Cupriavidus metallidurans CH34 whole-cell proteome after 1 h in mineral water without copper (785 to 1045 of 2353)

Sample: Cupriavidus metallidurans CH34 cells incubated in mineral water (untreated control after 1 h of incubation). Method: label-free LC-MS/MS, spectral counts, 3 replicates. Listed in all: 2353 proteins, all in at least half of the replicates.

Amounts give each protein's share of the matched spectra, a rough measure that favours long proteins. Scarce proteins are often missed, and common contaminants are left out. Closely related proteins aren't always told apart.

  Geranyltranstransferase (ispA) — 0.035%
  Putative exopolysaccharide chain length determinant protein (Rmet_2722) — 0.035%
  Ubiquinone/menaquinone biosynthesis C-methyltransferase UbiE (ubiE) — 0.035%
  LysM domain-containing protein (Rmet_3566) — 0.035%
  L-isoaspartyl protein carboxyl methyltransferase (pcm) — 0.035%
  Metallohydrolase (Rmet_3041) — 0.035%
  Putative outer membrane protein (Porin) (Rmet_0880) — 0.035%
  3-hydroxyacyl-[acyl-carrier-protein] dehydratase FabZ (fabZ) — 0.035%
  NADH dehydrogenase chain E (nuoE) — 0.035%
  Response regulator, NarL-family (Rmet_0090) — 0.035%
  DUF883 domain-containing protein (Rmet_0094) — 0.035%
  Thioredoxin domain-containing protein (Rmet_2636) — 0.035%
  Formate dehydrogenase alpha subunit (Fe4S4 domain) (fdhA) — 0.034%
  Glutathione-dependent peroxiredoxin (Rmet_3122) — 0.034%
  Molybdopterin molybdenumtransferase (moeA) — 0.034%
  Transcriptional regulator, GntR family (Rmet_5870) — 0.034%
  Tautomerase (Rmet_0808) — 0.034%
  4-hydroxy-tetrahydrodipicolinate reductase (dapB) — 0.034%
  DUF937 domain-containing protein (Rmet_2984) — 0.034%
  DNA helicase (uvrD) — 0.034%
  Transcriptional regulator, LysR-family (Rmet_0138) — 0.034%
  Large ribosomal subunit protein uL16 (rplP) — 0.034%
  Glycolate oxidase subunit, FAD-linked (glcD) — 0.034%
  ((NiFe) hydrogenase C-terminal protease) (hoxW) — 0.034%
  Probable septum site-determining protein MinC (minC) — 0.034%
  DUF1488 domain-containing protein (Rmet_1187) — 0.034%
  Transcriptional regulatory protein with helix-turn-helix motif, Fis-type (Belongs to CMGI-2) (patR) — 0.034%
  Glutathione s-transferase transmembrane protein (gstF) — 0.034%
  DNA topoisomerase 4 subunit A (parC) — 0.034%
  Acetolactate synthase (ilvH) — 0.033%
  Hydroxypyruvate reductase (ttuD) — 0.033%
  Elongation factor 4 (lepA) — 0.033%
  NAD(P)H dehydrogenase (quinone) (Rmet_4096) — 0.033%
  Activator of Hsp90 ATPase homologue 1/2-like C-terminal domain-containing protein (Rmet_5065) — 0.033%
  DNA segregation ATPase ftsk/spoIIIE protein (ftsK) — 0.033%
  Putative methyltransferase (Rmet_4140) — 0.033%
  Acetyl-CoA C-acyltransferase (fadA) — 0.033%
  Small ribosomal subunit protein uS17 (rpsQ) — 0.033%
  Two component transcriptional regulator, winged helix family (phhR) — 0.033%
  KAP P-loop containing nucleoside triphosphate hydrolase (Rmet_2164) — 0.033%
  Large ribosomal subunit protein bL31B (rpmE2) — 0.033%
  ATP-dependent lipid A-core flippase (msbA) — 0.033%
  Class I SAM-dependent methyltransferase (Rmet_0181) — 0.033%
  PTS IIA-like nitrogen-regulatory protein (ptsN) — 0.033%
  Putative deoxygenase (Rmet_3627) — 0.033%
  Alpha/beta hydrolase fold:Thioesterase (Rmet_1133) — 0.033%
  D-Lactate dehydrogenase (Cytochrome) (dld) — 0.033%
  Putative glycerophosphoryl diester phosphodiesterase, periplasmic protein (glpQ) — 0.032%
  Uncharacterized protein (Rmet_4689) — 0.032%
  PPK2 domain-containing protein (Rmet_0550) — 0.032%
  Alcohol dehydrogenase (tsaC) — 0.032%
  Leucine/isoleucine/valine transporter subunit, ATP-binding component of ABC superfamily (livG2) — 0.032%
  Taurine ABC-type transporter, periplasmic component (tauA) — 0.032%
  Large ribosomal subunit protein uL23 (rplW) — 0.032%
  4Fe-4S ferredoxin, iron-sulfur binding protein (Rmet_1207) — 0.032%
  Toluene-4-monooxygenase system protein D (tmoD) — 0.032%
  O-phosphoserine phosphohydrolase (serB) — 0.032%
  AFG1-like ATPase (Rmet_2047) — 0.032%
  Peptide chain release factor 2 (prfB) — 0.032%
  ATP-grasp domain-containing protein (Rmet_4362) — 0.032%
  L,D-carboxypeptidase A (ldcA) — 0.032%
  Probable GTP-binding protein EngB (engB) — 0.032%
  2-dehydropantoate 2-reductase (panE) — 0.032%
  ATPase, AAA_3 family MoxR-like ATPase (moxR) — 0.032%
  Outer membrane protein assembly factor BamE (omlA) — 0.032%
  Pyridoxal phosphate homeostasis protein (yggS) — 0.032%
  Adenine deaminase (Rmet_0890) — 0.032%
  Riboflavin synthase alpha chain (ribC) — 0.032%
  Signal peptidase I (lepB) — 0.032%
  RNA-binding protein Hfq (hfq) — 0.031%
  Putative NADH dehydrogenase/NAD(P)H nitroreductase Rmet_1009 (rutE) — 0.031%
  UDP-N-acetylmuramoyl-tripeptide--D-alanyl-D-alanine ligase (murF) — 0.031%
  Penicillin-binding protein 1A (mrcA) — 0.031%
  Putative ABC-type tungstate transport system, permease component (Rmet_0895) — 0.031%
  Histidine kinase (phcR) — 0.031%
  Alkyl hydroperoxide reductase AhpD (ahpD) — 0.031%
  DUF1857 family protein (Rmet_1392) — 0.031%
  NADPH:quinone oxidoreductase (Rmet_2119) — 0.031%
  Large ribosomal subunit protein uL11 (rplK) — 0.031%
  Adenine phosphoribosyltransferase (apt) — 0.031%
  Quinolinate phosphoribosyltransferase [decarboxylating] (nadC) — 0.031%
  4Fe-4S ferredoxin, iron-sulfur binding protein (rdxB) — 0.03%
  Hydroxymethylglutaryl-CoA lyase (Rmet_0607) — 0.03%
  HTH-type transcriptional regulator MetR (Rmet_4563) — 0.03%
  HoxQ protein involved in nickel incorporation into hydrogenase-1 proteins(Belongs to CMGI-2) (hoxQ) — 0.03%
  NAD-dependent epimerase/dehydratase (Rmet_2094) — 0.03%
  Putative metallo-beta-lactamase superfamily protein (Rmet_0101) — 0.03%
  Aminomethyltransferase (gcvT) — 0.03%
  Lipoprotein (Rmet_4643) — 0.03%
  Transcription elongation factor GreA (greA) — 0.03%
  Putative transporter fused subunits of ABC superfamily: ATP-binding components (Rmet_1575) — 0.03%
  Phasin domain-containing protein (Rmet_5124) — 0.03%
  Universal stress protein, UspA family (uspA6) — 0.029%
  Histidine kinase (phcS) — 0.029%
  Small ribosomal subunit protein bS20 (rpsT) — 0.029%
  ABC-type transporter, periplasmic component: HAAT family (Rmet_0920) — 0.029%
  Short-chain dehydrogenase/reductase SDR putative 3-oxoacyl-(Acyl-carrier-protein) reductase (Rmet_5601) — 0.029%
  LPS-assembly protein LptD (lptD) — 0.029%
  UDP-3-O-acylglucosamine N-acyltransferase (lpxD) — 0.029%
  Acyl-CoA synthetase (Rmet_1061) — 0.029%
  Efflux transporter, RND family, MFP subunit (Rmet_1791) — 0.029%
  Peptide deformylase (dmf) — 0.029%
  Outer-membrane lipoprotein carrier protein (lolA) — 0.029%
  Carbonic anhydrase (can) — 0.029%
  Non-heme chloroperoxidase (Chloride peroxidase) (CPO-F) (Chloroperoxidase F) (cpo) — 0.029%
  Formyltransferase (Rmet_4591) — 0.029%
  NTP-binding protein TniB (Tn6048) (tniB) — 0.029%
  Transmembrane protein (Rmet_5584) — 0.029%
  Glycine--tRNA ligase alpha subunit (glyQ) — 0.028%
  Uncharacterized protein (Rmet_1021) — 0.028%
  NADPH-dependent 7-cyano-7-deazaguanine reductase (queF) — 0.028%
  OsmC-like protein (Rmet_1958) — 0.028%
  Ribosomal protein uS12 methylthiotransferase RimO (rimO) — 0.028%
  DNA repair protein RecN (recN) — 0.028%
  Histidine kinase (Rmet_1195) — 0.028%
  Histone-like DNA-binding protein (bph2) — 0.028%
  Nicotinate-nucleotide--dimethylbenzimidazole phosphoribosyltransferase (cobT) — 0.028%
  RNA polymerase sigma-54 factor (rpoN) — 0.028%
  Hydrogenase maturation factor hoxX (hoxX) — 0.028%
  Transcriptional regulator (Crp/Fnr family) (fnrL) — 0.028%
  Dihydrodipicolinate reductase (Rmet_3210) — 0.028%
  GTPase Era (era) — 0.028%
  Phosphate regulon sensor protein PhoR (phoR) — 0.028%
  Peptidylprolyl isomerase (slyD) — 0.028%
  Large ribosomal subunit protein bL28 (rpmB) — 0.028%
  Oligopeptide/dipeptide ABC transporter, ATP-binding (dppE) — 0.028%
  D-malate dehydrogenase [decarboxylating] (ttuC) — 0.028%
  L-carnitine dehydratase/bile acid-inducible protein (Rmet_2125) — 0.028%
  Ribonuclease 3 (rnc) — 0.028%
  Glycosyl transferase, group 1 (Rmet_2728) — 0.028%
  ABC-type transporter with twin-arginine translocation pathway signal, periplasmic component: HAAT family (Rmet_0952) — 0.028%
  SpoVR family protein (Rmet_3906) — 0.027%
  Large ribosomal subunit protein bL21 (rplU) — 0.027%
  Acyl-CoA dehydrogenase protein (Rmet_4574) — 0.027%
  Diadenosine tetraphosphate (Ap4A) hydrolase and other HIT family hydrolases (Rmet_0211) — 0.027%
  2OG-FeII_Oxy_3 domain-containing protein (Rmet_2547) — 0.027%
  Thiamine pyrophosphate(TPP)-requiring enzyme (Rmet_3896) — 0.027%
  Propionyl-CoA synthetase (prpE) — 0.027%
  Phosphate starvation-inducible protein PsiF (Rmet_0298) — 0.027%
  Cyanophycin synthase (cphA2) — 0.027%
  Uncharacterized protein (Rmet_0862) — 0.027%
  Molybdopterin oxidoreductase (Rmet_3151) — 0.027%
  Chaperone protein DnaJ (dnaJ) — 0.027%
  Heavy metal cation tricomponent efflux, membrane fusion protein HmvB (CzcB-like) (hmvB) — 0.027%
  VOC domain-containing protein (Rmet_2982) — 0.027%
  Thiol:disulfide interchange protein (dsbC) — 0.027%
  Small ribosomal subunit protein bS21A (rpsU1) — 0.027%
  Metallo-beta-lactamase-like protein (Rmet_1644) — 0.027%
  UPF0229 protein Rmet_3905 (Rmet_3905) — 0.027%
  Glutaredoxin (ydhD) — 0.027%
  Protein GrpE (grpE) — 0.027%
  Lipid A deacylase (Rmet_0203) — 0.027%
  RND efflux system, outer membrane lipoprotein, NodT (Rmet_1686) — 0.027%
  Dihydrofolate synthase/folylpolyglutamate synthase (folC) — 0.027%
  ABM domain-containing protein (Rmet_4862) — 0.027%
  UvrABC system protein A (uvrA1) — 0.027%
  Replicative DNA helicase (dnaB) — 0.027%
  3-dehydroquinate dehydratase (aroQ) — 0.027%
  Enoyl-CoA hydratase/isomerase (Rmet_2022) — 0.027%
  N5-carboxyaminoimidazole ribonucleotide mutase (purE) — 0.027%
  OsmC family protein (Rmet_0408) — 0.026%
  DUF4917 domain-containing protein (Rmet_1479) — 0.026%
  Phosphoribosyl-AMP cyclohydrolase (hisI) — 0.026%
  Cytokinin riboside 5'-monophosphate phosphoribohydrolase (Rmet_2625) — 0.026%
  JmjC domain-containing protein (Rmet_1072) — 0.026%
  Ferrochelatase (hemH) — 0.026%
  N-Formylglutamate amidohydrolase (hutG1) — 0.026%
  2-keto-D-gluconate reductase (Glyoxalate reductase) (2-ketoaldonate reductase) (tiaE) — 0.026%
  Thiamine-monophosphate kinase (thiL) — 0.026%
  Uncharacterized protein (Rmet_2243) — 0.026%
  Pseudouridine synthase (Rmet_2034) — 0.026%
  Transcriptional regulator HxlR family (Rmet_4546) — 0.026%
  Transcriptional regulator, XRE family (Rmet_4373) — 0.026%
  RNA helicase (rhlE) — 0.026%
  Lipoprotein (Rmet_4200) — 0.026%
  Large ribosomal subunit protein bL33 (rpmG) — 0.026%
  Lipid-A-disaccharide synthase (lpxB) — 0.026%
  Putative enzyme with nucleoside triphosphate hydrolase domain (phoL) — 0.026%
  Universal stress protein UspA family UspA14 (uspA14) — 0.026%
  Histone H1-like protein HC2 (Rmet_3071) — 0.026%
  Putative alkyl sulfatase (Rmet_5402) — 0.025%
  Superoxide dismutase (sodC) — 0.025%
  N-ethylmaleimide reductase, FMN-linked (nemA) — 0.025%
  Thymidylate synthase (thyA) — 0.025%
  RNA polymerase sigma factor RpoS (rpoS) — 0.025%
  PepSY domain-containing protein (Rmet_5578) — 0.025%
  NAD kinase (nadK) — 0.025%
  Imidazole glycerol phosphate synthase subunit HisH (hisH) — 0.025%
  Transcriptional regulator, AsnC/Lrp-family (Rmet_3379) — 0.025%
  2-C-methyl-D-erythritol 2,4-cyclodiphosphate synthase (ispF) — 0.025%
  Cytochrome c553 (Rmet_0988) — 0.025%
  Probable protein kinase UbiB (ubiB) — 0.025%
  Heat-inducible transcription repressor HrcA (hrcA) — 0.025%
  NADH:ubiquinone oxidoreductase, membrane subunit L (nuoL) — 0.025%
  Ferric uptake regulation protein (fur) — 0.025%
  7-cyano-7-deazaguanine synthase (Rmet_1470) — 0.025%
  Cyclic pyranopterin monophosphate synthase (moaC) — 0.025%
  Phosphoribulokinase (cbbP) — 0.025%
  Acyl-CoA dehydrogenase-like protein (Rmet_4575) — 0.025%
  3-oxoadipate enol-lactonase (pcaD) — 0.025%
  Sensor protein QseC (Rmet_5797) — 0.025%
  Shikimate dehydrogenase (NADP(+)) (aroE) — 0.025%
  Cys-tRNA(Pro)/Cys-tRNA(Cys) deacylase (Rmet_0518) — 0.025%
  HoxZ Probable membrane-bound Ni/Fe-hydrogenase-linked b-type cytochrome (Belongs to CMGI-2) (hoxZ) — 0.024%
  GTP cyclohydrolase I (folE) — 0.024%
  Transcriptional regulator, TetR family (ttk) — 0.024%
  Dihydroorotate dehydrogenase (quinone) (pyrD) — 0.024%
  Thiamine monophosphate synthase (thiE) — 0.024%
  Probable potassium transport system protein Kup (kup) — 0.024%
  Nicotinate phosphoribosyltransferase (pncB) — 0.024%
  Phosphoglycerate kinase (pgk1) — 0.024%
  DSBA oxidoreductase (Rmet_5788) — 0.024%
  17kDa_Anti_2 domain-containing protein (Rmet_4756) — 0.024%
  Cell division protein FtsZ (ftsZ) — 0.024%
  Thymidylate kinase (tmk) — 0.024%
  L-Lactate dehydrogenase (ldh) — 0.024%
  Histidine kinase (Rmet_3560) — 0.024%
  Putative short-chain dehydrogenase (Rmet_3902) — 0.024%
  Phosphonopyruvate decarboxylase (ppd) — 0.024%
  Sec translocon accessory complex subunit YajC (yajC) — 0.024%
  Cobyrinic acid a,c-diamide synthase (cbiA) — 0.024%
  DUF4845 domain-containing protein (Rmet_2419) — 0.024%
  Ribonuclease PH (rph) — 0.024%
  Amidase, hydantoinase/carbamoylase (Family) (Rmet_1945) — 0.024%
  LPS-assembly lipoprotein LptE (rlpB) — 0.024%
  Sulfur oxidation protein (SoxY) (soxY) — 0.024%
  DNA-binding transcriptional regulator NtrC (glnG) — 0.023%
  Peptide chain release factor 3 (prfC) — 0.023%
  Chaperone protein HscA homolog (hscA) — 0.023%
  Putative lipoprotein (Rmet_2770) — 0.023%
  Alpha/beta hydrolase (Rmet_6262) — 0.023%
  2-amino-3-ketobutyrate coenzyme A ligase (kbl) — 0.023%
  Oligoribonuclease (orn) — 0.023%
  Amino-acid acetyltransferase (argAB) — 0.023%
  Glycerophosphodiester phosphodiesterase, cytosolic (ugpQ) — 0.023%
  NUDIX hydrolase (Rmet_1217) — 0.023%
  Amino acid processing enzyme (Aldolase or racemase) (Rmet_4194) — 0.023%
  Bifunctional hydroxy-methylpyrimidine kinase and hydroxy-phosphomethylpyrimidine kinase (thiD) — 0.023%
  Ubiquinone biosynthesis hydroxylase, UbiH/UbiF/VisC/COQ6 family (Rmet_3191) — 0.023%
  Uncharacterized protein (Rmet_2632) — 0.023%
  Putative glyoxalase (Bleomycin resistance protein), dioxygenase superfamily (Rmet_2890) — 0.023%
  Ribosomal RNA small subunit methyltransferase I (yraL) — 0.023%
  UDP-3-O-acyl-N-acetylglucosamine deacetylase (lpxC) — 0.023%
  Putative hydrolase (ymdC) — 0.023%
  Leucine/isoleucine/valine transporter subunit, ATP-binding component of ABC superfamily (livF2) — 0.023%
  Protein-export membrane protein SecF (secF) — 0.023%
  ATP synthase subunit a (atpB) — 0.023%
  HTH OST-type domain-containing protein (Rmet_3395) — 0.023%
  Glutamine-dependent NAD(+) synthetase (nadE) — 0.023%
  Large ribosomal subunit protein uL18 (rplR) — 0.022%
  Phosphate transport system permease protein PstA (pstA) — 0.022%
  Thiol:disulfide interchange protein DsbD (dsbD) — 0.022%
  Vitamin B12-dependent ribonucleotide reductase (nrdJ) — 0.022%
  DUF1993 domain-containing protein (Rmet_1570) — 0.022%
  Sulfur oxidation protein (SoxX) (soxX) — 0.022%
  Uncharacterized protein (Rmet_6396) — 0.022%
  Acyl-CoA dehydrogenase, short-chain specific (Rmet_0108) — 0.022%
  Phosphoenolpyruvate mutase (pepM) — 0.022%
  Ribonucleoside-diphosphate reductase subunit beta (nrdB) — 0.022%
  CNP1 domain-containing protein (Rmet_3102) — 0.022%
  UDP-N-acetylglucosamine--N-acetylmuramyl-(pentapeptide) pyrophosphoryl-undecaprenol N-acetylglucosamine transferase (murG) — 0.022%